Arabidopsis thaliana Ras-related protein RABA1c (RABA1C)

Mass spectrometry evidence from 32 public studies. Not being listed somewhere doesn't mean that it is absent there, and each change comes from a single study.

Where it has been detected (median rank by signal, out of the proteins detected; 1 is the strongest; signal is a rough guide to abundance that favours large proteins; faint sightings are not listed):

- cultured cells | no. 490 of 5100 (2 studies, 460 to 520)
- cell suspension culture | no. 550 of 4800 (1 study)
- root | no. 1200 of 5700 (4 studies, 110 to 2600)
- shoot | no. 1700 of 4400 (3 studies, 260 to 2500)
- leaf | no. 1500 of 2600 (3 studies, 760 to 1600)
- seedling | no. 2100 of 4000 (9 studies, middle half 1100 to 2700)
- whole plant | no. 2300 of 4600 (5 studies, 1000 to 5700)

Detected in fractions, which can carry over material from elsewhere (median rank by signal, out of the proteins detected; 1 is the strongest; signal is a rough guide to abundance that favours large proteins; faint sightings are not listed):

- cultured cells, clathrin-coated vesicles | no. 200 of 3400 (1 study)
- chloroplasts | no. 560 of 3700 (1 study)
- leaf, membranes | no. 660 of 2600 (1 study)
- root, plasma membrane | no. 1300 of 4800 (1 study)
- cell suspension culture, soluble fraction | no. 1600 of 6000 (1 study)

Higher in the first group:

- phosphate vs phosphate-starved, in Arabidopsis thaliana suspension cell cultures: 1.7× (n=4)

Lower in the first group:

- 96 h white light vs 0 h (etiolated), in whole seedlings of Arabidopsis thaliana Col-0 grown 3 days in the dark: 1.8× (n=3)
- carbon starvation vs control with carbon, in atg5 knockout, in Arabidopsis thaliana plants: 2.9× (n=4)
- carbon starvation vs control with carbon, in atg8 nine-gene mutant, in Arabidopsis thaliana plants: 2.9× (n=4)

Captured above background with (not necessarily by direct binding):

- AP-3β-GFP pull-down vs GFP alone, in anti-GFP pull-downs from 7-day-old Arabidopsis thaliana seedlings expressing AP-3β-GFP vs anti-GFP pull-downs from 7-day-old Arabidopsis thaliana seedlings expressing GFP: quantified only in AP-3β-GFP (n=2)
- PNET1-TurboID pull-down vs wild type, in streptavidin pull-downs of biotinylated proteins from 4-day-old Arabidopsis thaliana seedlings: 2.1× (n=2)